# Effect of RNF19B activation on the proteome of human JeKo-1 lymphoma cells after co-culture with CD19 CAR-T cells

JeKo-1 mantle cell lymphoma cells with CRISPR activation of RNF19B, an E3 ubiquitin ligase linked to resistance against T-cell killing, were compared with cells carrying a non-targeting guide after both had spent three days with CTL019 CAR-T cells directed at CD19. RNF19B is reported to destabilise the interferon-γ receptor subunit IFNGR1 and to raise levels of the kinase CAMKK2, whose inhibition restores CAR-T sensitivity.

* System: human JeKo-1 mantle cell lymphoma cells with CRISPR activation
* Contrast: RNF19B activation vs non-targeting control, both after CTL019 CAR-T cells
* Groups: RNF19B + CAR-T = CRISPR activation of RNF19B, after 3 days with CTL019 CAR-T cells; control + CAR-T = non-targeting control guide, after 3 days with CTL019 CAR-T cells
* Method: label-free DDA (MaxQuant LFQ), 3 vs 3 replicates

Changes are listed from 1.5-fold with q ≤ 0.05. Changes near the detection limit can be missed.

Of 5519 proteins compared, 46 were higher and 140 lower in “RNF19B + CAR-T” than in “control + CAR-T”.

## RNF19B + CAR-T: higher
CD22 (B-cell receptor CD22): 10x, 3/3 agree; CAMKK2 (Calcium/calmodulin-dependent protein kinase kinase 2): 6.8x, 3/3 agree; PASK (PAS domain-containing serine/threonine-protein kinase): 4.4x, 3/3 agree; AFF3 (AF4/FMR2 family member 3): 3.3x, 3/3 agree; NRP2 (Neuropilin-2): 3.1x, 3/3 agree; IFI44 (Interferon-induced protein 44): 2.6x, 3/3 agree; IFIT1 (Antiviral innate immune response effector IFIT1): 2.6x, 3/3 agree; PRKCE (Protein kinase C epsilon type): 2.5x, 3/3 agree; RBM47 (RNA-binding protein 47): 2.3x, 3/3 agree; CRABP2 (Cellular retinoic acid-binding protein 2): 2.3x, 3/3 agree; TRIP6 (Thyroid receptor-interacting protein 6): 2.2x, 3/3 agree; GGACT (Gamma-glutamylaminecyclotransferase): 2.2x, 3/3 agree; FBXO2 (F-box only protein 2): 2.1x, 3/3 agree; SLC29A1 (Equilibrative nucleoside transporter 1): 2x, 3/3 agree; LDB3 (LIM domain-binding protein 3): 2x, 3/3 agree; HEXB (Beta-hexosaminidase subunit beta): 2x, 3/3 agree; HSPB1 (Heat shock protein beta-1): 1.9x, 3/3 agree; SDHC (Succinate dehydrogenase cytochrome b560 subunit, mitochondrial): 1.9x, 3/3 agree; BAIAP2 (BAR/IMD domain-containing adapter protein 2): 1.9x, 3/3 agree; EIF4EBP2 (Eukaryotic translation initiation factor 4E-binding protein 2): 1.9x, 3/3 agree; TUBB3 (Tubulin beta-3 chain): 1.9x, 3/3 agree; CMPK2 (UMP-CMP kinase 2, mitochondrial): 1.9x, 3/3 agree; GRN (Progranulin): 1.9x, 3/3 agree; IMPDH1 (Inosine-5'-monophosphate dehydrogenase 1): 1.8x, 3/3 agree; TUBB6 (Tubulin beta-6 chain): 1.8x, 3/3 agree; EIF4EBP1 (Eukaryotic translation initiation factor 4E-binding protein 1): 1.8x, 3/3 agree; CAB39L (Calcium-binding protein 39-like): 1.8x, 3/3 agree; HIP1 (Huntingtin-interacting protein 1): 1.8x, 3/3 agree.
MX1 (Interferon-induced GTP-binding protein Mx1): 1.7x, 3/3 agree; LGMN (Legumain): 1.6x, 3/3 agree; STK38 (Serine/threonine-protein kinase 38): 1.6x, 3/3 agree; QPRT (Nicotinate-nucleotide pyrophosphorylase [carboxylating]): 1.6x, 3/3 agree; SOD1 (Superoxide dismutase [Cu-Zn]): 1.6x, 3/3 agree; DOHH (Deoxyhypusine hydroxylase): 1.6x, 3/3 agree; CSRP2 (Cysteine and glycine-rich protein 2): 1.6x, 3/3 agree; NFKBIE (NF-kappa-B inhibitor epsilon): 1.6x, 3/3 agree; AK6 (Adenylate kinase isoenzyme 6): 1.6x, 3/3 agree; SLC4A2 (Anion exchange protein 2): 1.6x, 3/3 agree; ENDOG (Endonuclease G, mitochondrial): 1.6x, 3/3 agree; GLMN (Glomulin): 1.6x, 3/3 agree; EEF1A2 (Elongation factor 1-alpha 2): 1.5x, 3/3 agree; FAIM (Fas apoptotic inhibitory molecule 1): 1.5x, 3/3 agree; IFIT3 (Interferon-induced protein with tetratricopeptide repeats 3): 1.5x, 3/3 agree; CCND1 (G1/S-specific cyclin-D1): 1.5x, 3/3 agree; TYMP (Thymidine phosphorylase): 1.5x, 3/3 agree; ACY1 (Aminoacylase-1): 1.5x, 3/3 agree.

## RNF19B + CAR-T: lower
C4A (Complement C4-A): 15x, 3/3 agree; MYO1E (Unconventional myosin-Ie): 15x, 3/3 agree; GBP2 (Guanylate-binding protein 2): 8.3x, 3/3 agree; APOL2 (Apolipoprotein L2): 5.7x, 3/3 agree; GBP1 (Guanylate-binding protein 1): 4.8x, 3/3 agree; H2AC18/H2AC20 (Histone H2A type 2-A): 4.6x, 3/3 agree; IRF1 (Interferon regulatory factor 1): 4x, 2/2 agree; ITGB2 (Integrin beta-2): 3.5x, 3/3 agree; TMEM109 (Voltage-gated monoatomic cation channel TMEM109): 3.4x, 3/3 agree; TAP1 (Antigen peptide transporter 1): 3.2x, 3/3 agree; CD38 (ADP-ribosyl cyclase/cyclic ADP-ribose hydrolase 1): 3x, 3/3 agree; IL4I1 (L-amino-acid oxidase): 2.8x, 3/3 agree; GBP5 (Guanylate-binding protein 5): 2.7x, 3/3 agree; PARP12 (Protein mono-ADP-ribosyltransferase PARP12): 2.7x, 3/3 agree; RHOC (Rho-related GTP-binding protein RhoC): 2.7x, 3/3 agree; FADS1 (Acyl-CoA (8-3)-desaturase): 2.7x, 3/3 agree; CLPTM1 (Putative lipid scramblase CLPTM1): 2.6x, 3/3 agree; COX7C (Cytochrome c oxidase subunit 7C, mitochondrial): 2.6x, 3/3 agree; TRUB2 (Pseudouridylate synthase TRUB2, mitochondrial): 2.6x, 3/3 agree; TMEM63B (Mechanosensitive cation channel TMEM63B): 2.5x, 3/3 agree; H1-4 (Histone H1.4): 2.5x, 3/3 agree; RALB (Ras-related protein Ral-B): 2.5x, 3/3 agree; SNRNP35 (U11/U12 small nuclear ribonucleoprotein 35 kDa protein): 2.3x, 3/3 agree; PPP1R13L (RelA-associated inhibitor): 2.3x, 3/3 agree; RPL37 (Large ribosomal subunit protein eL37): 2.3x, 3/3 agree.
SPI1 (Transcription factor PU.1): 2.3x, 3/3 agree; ABHD12 (Lysophosphatidylserine lipase ABHD12): 2.3x, 3/3 agree; LBR (Delta(14)-sterol reductase LBR): 2.3x, 3/3 agree; TAPBP (Tapasin): 2.3x, 3/3 agree; XIRP1 (Xin actin-binding repeat-containing protein 1): 2.3x, 3/3 agree; TAP2 (Antigen peptide transporter 2): 2.2x, 3/3 agree; MTM1 (Myotubularin): 2.2x, 3/3 agree; H1-0 (Histone H1.0): 2.2x, 3/3 agree; MAX (Protein max): 2.2x, 3/3 agree; DHRS7 (Dehydrogenase/reductase SDR family member 7): 2.1x, 3/3 agree; VAMP5 (Vesicle-associated membrane protein 5): 2.1x, 2/2 agree; SBF1 (Myotubularin-related protein 5): 2.1x, 2/2 agree; BAZ2A (Bromodomain adjacent to zinc finger domain protein 2A): 2.1x, 3/3 agree; SURF4 (Surfeit locus protein 4): 2x, 3/3 agree; EPB41L2 (Band 4.1-like protein 2): 2x, 3/3 agree; TMEM214 (Transmembrane protein 214): 2x, 3/3 agree; GOLGA4 (Golgin subfamily A member 4): 2x, 3/3 agree; SEC61A1 (Protein transport protein Sec61 subunit alpha isoform 1): 1.9x, 3/3 agree; AIM2 (Interferon-inducible protein AIM2): 1.9x, 3/3 agree; TEX264 (Testis-expressed protein 264): 1.9x, 3/3 agree; GMEB2 (Glucocorticoid modulatory element-binding protein 2): 1.9x, 3/3 agree; ALG8 (Dolichyl pyrophosphate Glc1Man9GlcNAc2 alpha-1,3-glucosyltransferase): 1.9x, 3/3 agree; H1-5 (Histone H1.5): 1.9x, 3/3 agree; RPL11 (Large ribosomal subunit protein uL5): 1.9x, 3/3 agree; PIGT (GPI-anchor transamidase component PIGT): 1.8x, 3/3 agree.
SSR1 (Translocon-associated protein subunit alpha): 1.8x, 3/3 agree; CYB5R1 (NADH-cytochrome b5 reductase 1): 1.8x, 2/2 agree; TDRKH (Tudor and KH domain-containing protein): 1.8x, 3/3 agree; WARS1 (Tryptophan--tRNA ligase, cytoplasmic): 1.8x, 3/3 agree; CISD2 (CDGSH iron-sulfur domain-containing protein 2): 1.8x, 3/3 agree; MXRA7 (Matrix-remodeling-associated protein 7): 1.8x, 3/3 agree; ATP2A3 (Sarcoplasmic/endoplasmic reticulum calcium ATPase 3): 1.8x, 3/3 agree; SP1 (Transcription factor Sp1): 1.8x, 3/3 agree; C19orf53 (Leydig cell tumor 10 kDa protein homolog): 1.8x, 3/3 agree; RPS5 (Small ribosomal subunit protein uS7): 1.8x, 3/3 agree; SRPRA (Signal recognition particle receptor subunit alpha): 1.8x, 3/3 agree; NDUFA4 (Cytochrome c oxidase subunit NDUFA4): 1.8x, 3/3 agree; LCLAT1 (Lysocardiolipin acyltransferase 1): 1.7x, 3/3 agree; RALA (Ras-related protein Ral-A): 1.7x, 3/3 agree; VAPA (Vesicle-associated membrane protein-associated protein A): 1.7x, 3/3 agree; TMX3 (Protein disulfide-isomerase TMX3): 1.7x, 3/3 agree; TECR (Very-long-chain enoyl-CoA reductase): 1.7x, 3/3 agree; NCF1/NCF1B/NCF1C (Neutrophil cytosol factor 1): 1.7x, 3/3 agree; CLGN (Calmegin): 1.7x, 3/3 agree; CD74 (HLA class II histocompatibility antigen gamma chain): 1.7x, 3/3 agree; PREB (Guanine nucleotide-exchange factor SEC12): 1.7x, 3/3 agree; DPM1 (Dolichol-phosphate mannosyltransferase subunit 1): 1.7x, 3/3 agree; H3C15 (Histone H3.2): 1.7x, 3/3 agree; ALKBH2 (DNA oxidative demethylase ALKBH2): 1.7x, 3/3 agree; CDYL (Chromodomain Y-like protein): 1.7x, 3/3 agree.
ACSL5 (Long-chain-fatty-acid--CoA ligase 5): 1.7x, 3/3 agree; FBXO7 (F-box only protein 7): 1.7x, 3/3 agree; DNAJB2 (DnaJ homolog subfamily B member 2): 1.7x, 3/3 agree; SMC1B (Structural maintenance of chromosomes protein 1B): 1.7x, 3/3 agree; CYP20A1 (Cytochrome P450 20A1): 1.7x, 3/3 agree; TP53I11 (Tumor protein p53-inducible protein 11): 1.7x, 3/3 agree; DHRS2 (Dehydrogenase/reductase SDR family member 2, mitochondrial): 1.7x, 3/3 agree; RDH11 (Retinol dehydrogenase 11): 1.7x, 3/3 agree; JUNB (Transcription factor JunB): 1.7x, 3/3 agree; ATP13A1 (Endoplasmic reticulum transmembrane helix translocase): 1.7x, 3/3 agree; MOGS (Mannosyl-oligosaccharide glucosidase): 1.6x, 3/3 agree; CLN6 (Ceroid-lipofuscinosis neuronal protein 6): 1.6x, 3/3 agree; IRF8 (Interferon regulatory factor 8): 1.6x, 3/3 agree; RPN2 (Dolichyl-diphosphooligosaccharide--protein glycosyltransferase subunit 2): 1.6x, 3/3 agree; TMX1 (Thioredoxin-related transmembrane protein 1): 1.6x, 3/3 agree; NDUFA13 (NADH dehydrogenase [ubiquinone] 1 alpha subcomplex subunit 13): 1.6x, 3/3 agree; TOR1AIP1 (Torsin-1A-interacting protein 1): 1.6x, 3/3 agree; THEM4 (Acyl-coenzyme A thioesterase THEM4): 1.6x, 3/3 agree; SOAT1 (Sterol O-acyltransferase 1): 1.6x, 3/3 agree; APOBEC3G (DNA dC->dU-editing enzyme APOBEC-3G): 1.6x, 3/3 agree; GNG5 (Guanine nucleotide-binding protein G(I)/G(S)/G(O) subunit gamma-5): 1.6x, 3/3 agree; DRAP1 (Dr1-associated corepressor): 1.6x, 3/3 agree; RAB8B (Ras-related protein Rab-8B): 1.6x, 3/3 agree; ATP2A2 (Sarcoplasmic/endoplasmic reticulum calcium ATPase 2): 1.6x, 3/3 agree; GLIPR2 (Golgi-associated plant pathogenesis-related protein 1): 1.6x, 3/3 agree.
RASAL3 (RAS protein activator like-3): 1.6x, 3/3 agree; NIBAN1 (Protein Niban 1): 1.6x, 3/3 agree; ZFYVE1 (Zinc finger FYVE domain-containing protein 1): 1.6x, 3/3 agree; STX17 (Syntaxin-17): 1.6x, 3/3 agree; SMIM12 (Small integral membrane protein 12): 1.6x, 3/3 agree; DNAJC19 (Mitochondrial import inner membrane translocase subunit TIM14): 1.6x, 3/3 agree; RFC1 (Replication factor C subunit 1): 1.6x, 3/3 agree; NUP210 (Nuclear pore membrane glycoprotein 210): 1.6x, 3/3 agree; XRN1 (5'-3' exoribonuclease 1): 1.6x, 3/3 agree; MLEC (Malectin): 1.6x, 3/3 agree; COX7A2 (Cytochrome c oxidase subunit 7A2, mitochondrial): 1.6x, 3/3 agree; LAGE3 (EKC/KEOPS complex subunit LAGE3): 1.6x, 3/3 agree; NDUFB7 (NADH dehydrogenase [ubiquinone] 1 beta subcomplex subunit 7): 1.6x, 3/3 agree; APOO (MICOS complex subunit MIC26): 1.6x, 3/3 agree; H1-2 (Histone H1.2): 1.6x, 3/3 agree; PDS5B (Sister chromatid cohesion protein PDS5 homolog B): 1.6x, 3/3 agree; STXBP1 (Syntaxin-binding protein 1): 1.6x, 3/3 agree; TRAPPC5 (Trafficking protein particle complex subunit 5): 1.6x, 3/3 agree; SLC7A1 (High affinity cationic amino acid transporter 1): 1.5x, 3/3 agree; KIF20B (Kinesin-like protein KIF20B): 1.5x, 3/3 agree; LACTB (Serine beta-lactamase-like protein LACTB, mitochondrial): 1.5x, 3/3 agree; SRPRB (Signal recognition particle receptor subunit beta): 1.5x, 3/3 agree; TBL2 (Transducin beta-like protein 2): 1.5x, 3/3 agree; PNPLA2 (Patatin-like phospholipase domain-containing protein 2): 1.5x, 3/3 agree; FBXO6 (F-box only protein 6): 1.5x, 3/3 agree.
MKI67 (Proliferation marker protein Ki-67): 1.5x, 3/3 agree; OSBPL8 (Oxysterol-binding protein-related protein 8): 1.5x, 3/3 agree; STT3B (Dolichyl-diphosphooligosaccharide--protein glycosyltransferase subunit STT3B): 1.5x, 3/3 agree; ACSL4 (Long-chain-fatty-acid--CoA ligase 4): 1.5x, 3/3 agree; GSN (Gelsolin): 1.5x, 3/3 agree; ITGB6 (Integrin beta-6): 1.5x, 3/3 agree; ENDOD1 (Endonuclease domain-containing 1 protein): 1.5x, 3/3 agree; POR (NADPH--cytochrome P450 reductase): 1.5x, 3/3 agree; SLC25A5 (ADP/ATP translocase 2): 1.5x, 3/3 agree; RDH14 (Retinol dehydrogenase 14): 1.5x, 3/3 agree; PARP14 (Protein mono-ADP-ribosyltransferase PARP14): 1.5x, 3/3 agree; H4C1 (Histone H4): 1.5x, 3/3 agree; HLA-C (HLA class I histocompatibility antigen, C alpha chain): 1.5x, 3/3 agree; LRRC59 (Leucine-rich repeat-containing protein 59): 1.5x, 3/3 agree; SLC35F2 (Solute carrier family 35 member F2): 1.5x, 3/3 agree.

Interferon-γ-inducible proteins such as GBP1, GBP2, GBP5, IRF1, TAP1, tapasin and APOL2 are lower when RNF19B is activated, in line with weaker interferon-γ signalling, and CAMKK2 is higher. Some type I interferon products, such as IFIT1 and MX1, move the other way. Co-cultured samples may hold residual CAR-T cell protein, so leukocyte proteins such as ITGB2 should be read with care.